Phospholipid species in human neuroblastoma CHLA-20 cells

Neuroblastoma is a paediatric tumour of the sympathetic nervous system, and CHLA-20 is one of its established cell lines. The study concerns contacts between the endoplasmic reticulum and mitochondria, which support phospholipid transfer and calcium signalling, and their link to multidrug resistance. Lipids from cells grown in IMDM with 10% fetal bovine serum were extracted by Bligh-Dyer and analyzed by reversed-phase LC-QTOF in negative ion mode.

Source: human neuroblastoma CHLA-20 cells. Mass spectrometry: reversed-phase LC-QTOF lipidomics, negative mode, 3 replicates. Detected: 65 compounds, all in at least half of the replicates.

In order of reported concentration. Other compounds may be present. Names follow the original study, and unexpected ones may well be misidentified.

PC 34:1
PC 32:1
PC 32:0
PC 36:1
PC 36:2
PC 34:2
PC 34:0
PE 38:4
PE 38:3
PC 30:1
PE 36:2
PC 36:4
PC 36:3
PE 34:1
PC 38:3
PC 38:4
PC 38:5
PE 40:4
PC 38:6
PE 40:6
PE 32:0
PC 40:7
PC 38:2
PC 38:1
PC 40:4
PE 40:5
PE 36:4
PE 40:7
PE 38:6
PE 34:2
PI 38:4
PE 38:2
PE 36:3
PI 38:5
PE 36:1
PI 38:3
PE 34:0
LPC 16:0
PE 38:5
PC 42:4
PE 32:1
PI 36:4
LPE 18:0
LPC 18:1
LPE O-18:1
PI 36:2
PE 38:1
PI 38:2
PI 40:5
PI 36:3
PI 36:1
PI 34:1
LPE O-20:1
LPE 18:1
PI 40:4
LPE 16:0
LPE 20:0
PI 34:2
PI 40:7
PI 38:6
LPE O-18:2
LPE 20:1
PI 36:5
LPI 18:0
PI 34:3

The most abundant species are PC 34:1, PC 32:1 and PC 32:0, and saturated PC 34:0 also ranks in the top ten. PE 38:4 leads the ethanolamine lipids and PI 38:4 the inositol lipids.